## Late transcription factor 1 (OPG093) in Vaccinia virus

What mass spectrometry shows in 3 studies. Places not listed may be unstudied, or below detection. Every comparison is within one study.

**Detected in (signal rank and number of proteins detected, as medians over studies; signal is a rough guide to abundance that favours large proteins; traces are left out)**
HFFF-TERT fibroblasts (Homo sapiens with Vaccinia virus) [no. 290 of 7200 (1 study)]
THP-1 macrophages (Homo sapiens with Vaccinia virus) [no. 2500 of 7200 (1 study)]

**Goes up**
human HFFF-TERT fibroblasts; vaccinia virus 6 h vs 18 h mock: 6.6× (n=3)
human HFFF-TERT fibroblasts; vaccinia virus 8 h vs 18 h mock: 14× (n=3)
human HFFF-TERT fibroblasts; vaccinia virus 12 h vs 18 h mock: 20× (n=3)
human HFFF-TERT fibroblasts; vaccinia virus 18 h vs 18 h mock: 20× (n=3)
human HFFF-TERT telomerase-immortalised foreskin fibroblasts; MVA infection (4 h) vs mock-infected: 14× (n=2)
human HFFF-TERT telomerase-immortalised foreskin fibroblasts; MVA infection (8 h) vs mock-infected: 25× (n=2)
human HFFF-TERT telomerase-immortalised foreskin fibroblasts; MVA infection (12 h) vs mock-infected: 32× (n=2)
human HFFF-TERT telomerase-immortalised foreskin fibroblasts; MVA infection (18 h) vs mock-infected: 31× (n=2)
human HFFF-TERT telomerase-immortalised foreskin fibroblasts; MVA infection with cytosine arabinoside (18 h) vs mock-infected: 21× (n=2)
human PANC-1 pancreatic carcinoma cells; vvDD-IL15 vaccinia virus infection vs mock: 5.4× (n=4)
human PANC-1 pancreatic carcinoma cells; vvDD-IL2 vaccinia virus infection vs mock: 3.1× (n=4)
PMA-differentiated human THP-1 macrophages; MVA infection (4 h) vs mock-infected (4 h): 16× (n=2)
PMA-differentiated human THP-1 macrophages; MVA infection (12 h) vs mock-infected (12 h): 79× (n=2)
PMA-differentiated human THP-1 macrophages; MVA infection with cytosine arabinoside (12 h) vs mock-infected (12 h): 53× (n=2)

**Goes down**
human HFFF-TERT fibroblasts; MG132 (from 2 h after infection) vs no MG132, in vaccinia virus infection at 12 h: 2.2× (n=3)